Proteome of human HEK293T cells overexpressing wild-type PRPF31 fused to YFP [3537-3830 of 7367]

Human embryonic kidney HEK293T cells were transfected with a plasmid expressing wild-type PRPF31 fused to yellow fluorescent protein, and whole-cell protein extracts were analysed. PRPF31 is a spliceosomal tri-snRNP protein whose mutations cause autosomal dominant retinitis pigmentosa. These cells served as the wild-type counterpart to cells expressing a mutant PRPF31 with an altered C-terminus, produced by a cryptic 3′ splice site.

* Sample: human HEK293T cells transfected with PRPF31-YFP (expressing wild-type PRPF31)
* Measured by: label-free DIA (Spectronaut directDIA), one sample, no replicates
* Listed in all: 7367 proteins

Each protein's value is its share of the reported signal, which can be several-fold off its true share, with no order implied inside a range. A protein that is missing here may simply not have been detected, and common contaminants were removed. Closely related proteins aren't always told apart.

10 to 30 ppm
* ABCB6 ATP-binding cassette sub-family B member 6
* ABHD12 Lysophosphatidylserine lipase ABHD12
* ACBD5 Acyl-CoA-binding domain-containing protein 5
* ACOT8 Acyl-coenzyme A thioesterase 8
* ACSL1 Long-chain-fatty-acid--CoA ligase 1
* ACSS1 Acetyl-coenzyme A synthetase 2-like, mitochondrial
* ACTR8 Actin-related protein 8
* ADAM10 Disintegrin and metalloproteinase domain-containing protein 10
* ADAT3 Probable inactive tRNA-specific adenosine deaminase-like protein 3
* AFG2B ATPase family gene 2 protein homolog B
* AGTRAP Type-1 angiotensin II receptor-associated protein
* ALDOC Fructose-bisphosphate aldolase C
* ALG1 Chitobiosyldiphosphodolichol beta-mannosyltransferase
* ALG9 Alpha-1,2-mannosyltransferase ALG9
* ANKRD28 Serine/threonine-protein phosphatase 6 regulatory ankyrin repeat subunit A
* AP1G2 AP-1 complex subunit gamma-like 2
* APAF1 Apoptotic protease-activating factor 1
* ARFGAP3 ADP-ribosylation factor GTPase-activating protein 3
* ARFGEF1 Brefeldin A-inhibited guanine nucleotide-exchange protein 1
* ARHGAP35 Rho GTPase-activating protein 35
* ARID1B AT-rich interactive domain-containing protein 1B
* ARID4B AT-rich interactive domain-containing protein 4B
* ARL6IP1 ADP-ribosylation factor-like protein 6-interacting protein 1
* ASB6 Ankyrin repeat and SOCS box protein 6
* ASPSCR1 Tether containing UBX domain for GLUT4
* ASRGL1 Isoaspartyl peptidase/L-asparaginase
* ATG5 Autophagy protein 5
* ATP2B4 Plasma membrane calcium-transporting ATPase 4
* AUH Methylglutaconyl-CoA hydratase, mitochondrial
* B3GALT6 Beta-1,3-galactosyltransferase 6
* BCL2L13 Bcl-2-like protein 13
* BICD2 Protein bicaudal D homolog 2
* BLOC1S2 Biogenesis of lysosome-related organelles complex 1 subunit 2
* BNIP2 BCL2/adenovirus E1B 19 kDa protein-interacting protein 2
* BORCS7 BLOC-1-related complex subunit 7
* BRCC3 Lys-63-specific deubiquitinase BRCC36
* C1orf174 UPF0688 protein C1orf174
* C2orf49 Ashwin
* CARNMT1 Carnosine N-methyltransferase
* CCDC137 Coiled-coil domain-containing protein 137
* CDC42BPB Serine/threonine-protein kinase MRCK beta
* CDK7 Cyclin-dependent kinase 7
* CENPV Centromere protein V
* CFAP36 Cilia- and flagella-associated protein 36
* CHD1L Chromodomain-helicase-DNA-binding protein 1-like
* CHEK1 Serine/threonine-protein kinase Chk1
* CHPF Chondroitin sulfate synthase 2
* CLK3 Dual specificity protein kinase CLK3
* CMC2 COX assembly mitochondrial protein 2 homolog
* CNNM3 Metal transporter CNNM3
* CNOT7 CCR4-NOT transcription complex subunit 7
* COMMD10 COMM domain-containing protein 10
* COPS7B COP9 signalosome complex subunit 7b
* CORO1A Coronin-1A
* COX20 Cytochrome c oxidase assembly protein COX20, mitochondrial
* CPPED1 Serine/threonine-protein phosphatase CPPED1
* CTDSPL2 CTD small phosphatase-like protein 2
* CTNNAL1 Alpha-catulin
* CUX1 Homeobox protein cut-like 1
* CWC27 Spliceosome-associated protein CWC27 homolog
* CXADR Coxsackievirus and adenovirus receptor
* DCTN6 Dynactin subunit 6
* DDX28 Probable ATP-dependent RNA helicase DDX28
* DFFB DNA fragmentation factor subunit beta
* DGCR8 Microprocessor complex subunit DGCR8
* DHTKD1 2-oxoadipate dehydrogenase complex component E1
* DNAJC19 Mitochondrial import inner membrane translocase subunit TIM14
* DPF2 Zinc finger protein ubi-d4
* DUSP12 Dual specificity protein phosphatase 12
* DYM Dymeclin
* DYNC2H1 Cytoplasmic dynein 2 heavy chain 1
* EEFSEC Selenocysteine-specific elongation factor
* EHMT1 Histone-lysine N-methyltransferase EHMT1
* EI24 Etoposide-induced protein 2.4 homolog
* EIF4E2 Eukaryotic translation initiation factor 4E type 2
* ENDOG Endonuclease G, mitochondrial
* ERLIN1 Erlin-1
* ESPL1 Separin
* EXOC1 Exocyst complex component 1
* FADD FAS-associated death domain protein
* FAM91A1 Protein FAM91A1
* FCHO2 F-BAR domain only protein 2
* FDX1 Adrenodoxin, mitochondrial
* FHIP2A FHF complex subunit HOOK interacting protein 2A
* FHOD1 FH1/FH2 domain-containing protein 1
* FNBP4 Formin-binding protein 4
* FOCAD Focadhesin
* FOXK1 Forkhead box protein K1
* GALNT7 N-acetylgalactosaminyltransferase 7
* GAN Gigaxonin
* GDPD1 Lysophospholipase D GDPD1
* GEMIN2 Gem-associated protein 2
* GET1 Guided entry of tail-anchored proteins factor 1
* GGA1 ADP-ribosylation factor-binding protein GGA1
* GGCX Vitamin K-dependent gamma-carboxylase
* GM2A Ganglioside GM2 activator
* GMEB1 Glucocorticoid modulatory element-binding protein 1
* GON7 EKC/KEOPS complex subunit GON7
* GPAA1 GPI-anchor transamidase component GPAA1
* GPATCH11 G patch domain-containing protein 11
* GPN1 GPN-loop GTPase 1
* GPN3 GPN-loop GTPase 3
* GPX4 Phospholipid hydroperoxide glutathione peroxidase GPX4
* GSTM2 Glutathione S-transferase Mu 2
* GSTZ1 Maleylacetoacetate isomerase
* GTF2E1 General transcription factor IIE subunit 1
* GXYLT1 Glucoside xylosyltransferase 1
* HIBADH 3-hydroxyisobutyrate dehydrogenase, mitochondrial
* HIP1 Huntingtin-interacting protein 1
* HIP1R Huntingtin-interacting protein 1-related protein
* HS1BP3 HCLS1-binding protein 3
* IMPACT Protein IMPACT
* INPP5F Phosphatidylinositide phosphatase SAC2
* INTS12 Integrator complex subunit 12
* INTS14 Integrator complex subunit 14
* IRF3 Interferon regulatory factor 3
* ISY1 Pre-mRNA-splicing factor ISY1 homolog
* ITCH E3 ubiquitin-protein ligase Itchy homolog
* KIAA0930 Uncharacterized protein KIAA0930
* KIF20A Kinesin-like protein KIF20A
* KIFC1 Kinesin-like protein KIFC1
* KLHL15 Kelch-like protein 15
* LMAN2L VIP36-like protein
* LMF2 Lipase maturation factor 2
* LRRFIP1 Leucine-rich repeat flightless-interacting protein 1
* MAD2L2 Mitotic spindle assembly checkpoint protein MAD2B
* MAP7D3 MAP7 domain-containing protein 3
* MAPK9 Mitogen-activated protein kinase 9
* MAX Protein max
* MBOAT7 Membrane-bound acylglycerophosphatidylinositol O-acyltransferase MBOAT7
* MCCC1 Methylcrotonoyl-CoA carboxylase subunit alpha, mitochondrial
* MED14 Mediator of RNA polymerase II transcription subunit 14
* MED23 Mediator of RNA polymerase II transcription subunit 23
* MEN1 Menin
* METTL2B tRNA N(3)-cytidine methyltransferase METTL2B
* MGMT Methylated-DNA--protein-cysteine methyltransferase
* MICU2 Calcium uptake protein 2, mitochondrial
* MLF2 Myeloid leukemia factor 2
* MLH1 DNA mismatch repair protein Mlh1
* MLKL Mixed lineage kinase domain-like protein
* MLST8 Target of rapamycin complex subunit LST8
* MRPL57 Large ribosomal subunit protein mL63
* MRPS30 Large ribosomal subunit protein mL65
* MT-ND1 NADH-ubiquinone oxidoreductase chain 1
* MTARC2 Mitochondrial amidoxime reducing component 2
* MTMR14 Phosphatidylinositol-3,5-bisphosphate 3-phosphatase MTMR14
* MTRR Methionine synthase reductase
* NAA40 N-alpha-acetyltransferase 40
* NDUFA11 NADH dehydrogenase [ubiquinone] 1 alpha subcomplex subunit 11
* NDUFA12 NADH dehydrogenase [ubiquinone] 1 alpha subcomplex subunit 12
* NDUFS5 NADH dehydrogenase [ubiquinone] iron-sulfur protein 5
* NEDD1 Protein NEDD1
* NELFE Negative elongation factor E
* NEMP1 Nuclear envelope integral membrane protein 1
* NF1 Neurofibromin
* NFIB Nuclear factor 1 B-type
* NFXL1 NF-X1-type zinc finger protein NFXL1
* NISCH Nischarin
* NOM1 Nucleolar MIF4G domain-containing protein 1
* NOPCHAP1 NOP protein chaperone 1
* NPC1 NPC intracellular cholesterol transporter 1
* NSMCE4A Non-structural maintenance of chromosomes element 4 homolog A
* NSUN6 tRNA (cytosine(72)-C(5))-methyltransferase NSUN6
* NUDT15 Nucleotide triphosphate diphosphatase NUDT15
* NUF2 Kinetochore protein Nuf2
* ODR4 Protein odr-4 homolog
* ORC6 Origin recognition complex subunit 6
* OSBPL11 Oxysterol-binding protein-related protein 11
* PALD1 Paladin
* PCF11 Pre-mRNA cleavage complex 2 protein Pcf11
* PHACTR4 Phosphatase and actin regulator 4
* PHF3 PHD finger protein 3
* PHF8 Histone lysine demethylase PHF8
* PI4KA Phosphatidylinositol 4-kinase alpha
* PIGS GPI-anchor transamidase component PIGS
* PIK3C2A Phosphatidylinositol 4-phosphate 3-kinase C2 domain-containing subunit alpha
* PIK3R4 Phosphoinositide 3-kinase regulatory subunit 4
* PIP4K2A Phosphatidylinositol 5-phosphate 4-kinase type-2 alpha
* PIP4K2B Phosphatidylinositol 5-phosphate 4-kinase type-2 beta
* PLEKHF1 Pleckstrin homology domain-containing family F member 1
* PLOD2 Procollagen-lysine,2-oxoglutarate 5-dioxygenase 2
* PLOD3 Multifunctional procollagen lysine hydroxylase and glycosyltransferase LH3
* PMF1 Polyamine-modulated factor 1
* POLE2 DNA polymerase epsilon subunit 2
* POLE4 DNA polymerase epsilon subunit 4
* POLR3B DNA-directed RNA polymerase III subunit RPC2
* POP7 Ribonuclease P protein subunit p20
* PPOX Protoporphyrinogen oxidase
* PPP1R14C Protein phosphatase 1 regulatory subunit 14C
* PRKAB1 5'-AMP-activated protein kinase subunit beta-1
* PRUNE1 Exopolyphosphatase PRUNE1
* PSMG3 Proteasome assembly chaperone 3
* PTER N-acetyltaurine hydrolase
* PTPN23 Tyrosine-protein phosphatase non-receptor type 23
* PTPRF Receptor-type tyrosine-protein phosphatase F
* PURB Transcriptional regulator protein Pur-beta
* PUS7L Pseudouridylate synthase PUS7L
* PXMP2 Peroxisomal membrane protein 2
* RAB13 Ras-related protein Rab-13
* RABGAP1 Rab GTPase-activating protein 1
* RAD1 Cell cycle checkpoint protein RAD1
* RAD51C DNA repair protein RAD51 homolog 3
* RALGAPB Ral GTPase-activating protein subunit beta
* RAMACL RNA guanine-N7 methyltransferase-activating subunit-like protein
* RBFOX2 RNA binding protein fox-1 homolog 2
* RBM33 RNA-binding protein 33
* RBM6 RNA-binding protein 6
* RBPJ Recombining binding protein suppressor of hairless
* RCC1L RCC1-like G exchanging factor-like protein
* RELCH RAB11-binding protein RELCH
* REPS1 RalBP1-associated Eps domain-containing protein 1
* RMND1 Required for meiotic nuclear division protein 1 homolog
* RNF214 RING finger protein 214
* RPS19BP1 Active regulator of SIRT1
* RRAS Ras-related protein R-Ras
* RSF1 Remodeling and spacing factor 1
* RSRC1 Serine/Arginine-related protein 53
* RTF2 Replication termination factor 2
* RXRB Retinoic acid receptor RXR-beta
* SACS Sacsin
* SCAF11 Protein SCAF11
* SCAF8 SR-related and CTD-associated factor 8
* SDCBP Syntenin-1
* SDE2 Splicing regulator SDE2
* SETD1A Histone-lysine N-methyltransferase SETD1A
* SGTB Small glutamine-rich tetratricopeptide repeat-containing protein beta
* SHPK Sedoheptulokinase
* SIL1 Nucleotide exchange factor SIL1
* SLC37A4 Glucose-6-phosphate exchanger SLC37A4
* SLC39A14 Metal cation symporter ZIP14
* SLC4A2 Anion exchange protein 2
* SLU7 Pre-mRNA-splicing factor SLU7
* SMARCAL1 SWI/SNF-related matrix-associated actin-dependent regulator of chromatin subfamily A-like protein 1
* SMG1 Serine/threonine-protein kinase SMG1
* SMG8 Nonsense-mediated mRNA decay factor SMG8
* SNIP1 Smad nuclear-interacting protein 1
* SRCAP Helicase SRCAP
* SRFBP1 Serum response factor-binding protein 1
* SSNA1 Microtubule nucleation factor SSNA1
* STARD3NL STARD3 N-terminal-like protein
* STK4 Serine/threonine-protein kinase 4
* STOM Stomatin
* STX18 Syntaxin-18
* STX5 Syntaxin-5
* STXBP4 Syntaxin-binding protein 4
* SUGP1 SURP and G-patch domain-containing protein 1
* SWAP70 Switch-associated protein 70
* SYF2 Pre-mRNA-splicing factor SYF2
* SYNJ2BP Synaptojanin-2-binding protein
* SYP Synaptophysin
* SYVN1 E3 ubiquitin-protein ligase synoviolin
* TAF8 Transcription initiation factor TFIID subunit 8
* TAF9 Transcription initiation factor TFIID subunit 9
* TARBP2 RISC-loading complex subunit TARBP2
* TBC1D23 TBC1 domain family member 23
* TDP2 Tyrosyl-DNA phosphodiesterase 2
* THNSL1 Threonine synthase-like 1
* TIPIN TIMELESS-interacting protein
* TMED1 Transmembrane emp24 domain-containing protein 1
* TMEM160 Transmembrane protein 160
* TMEM263 Transmembrane protein 263
* TOLLIP Toll-interacting protein
* TONSL Tonsoku-like protein
* TRIP4 Activating signal cointegrator 1
* TRMT61A tRNA (adenine(58)-N(1))-methyltransferase catalytic subunit TRMT61A
* TSEN2 tRNA-splicing endonuclease subunit Sen2
* TSR2 Pre-rRNA-processing protein TSR2 homolog
* ULK3 Serine/threonine-protein kinase ULK3
* URB2 Unhealthy ribosome biogenesis protein 2 homolog
* USP34 Ubiquitin carboxyl-terminal hydrolase 34
* VAC14 Protein VAC14 homolog
* VPS16 Vacuolar protein sorting-associated protein 16 homolog
* VPS33B Vacuolar protein sorting-associated protein 33B
* VPS52 Vacuolar protein sorting-associated protein 52 homolog
* VPS72 Vacuolar protein sorting-associated protein 72 homolog
* WAC WW domain-containing adapter protein with coiled-coil
* WARS2 Tryptophan--tRNA ligase, mitochondrial
* WASF1 Actin-binding protein WASF1
* WASHC2C WASH complex subunit 2C
* WDR13 WD repeat-containing protein 13
* WDR55 WD repeat-containing protein 55
* WIPF2 WAS/WASL-interacting protein family member 2
* WIPI2 WD repeat domain phosphoinositide-interacting protein 2
* XIAP E3 ubiquitin-protein ligase XIAP
* XPNPEP3 Xaa-Pro aminopeptidase 3
* XRN1 5'-3' exoribonuclease 1
* YBEY Endoribonuclease YbeY
* YIPF4 Protein YIPF4
* ZBTB8OS Protein archease
* ZIC2 Zinc finger protein ZIC 2
* ZMYM3 Zinc finger MYM-type protein 3
* ZNF384 Zinc finger protein 384
* ZNF579 Zinc finger protein 579
* ZNF593 Zinc finger protein 593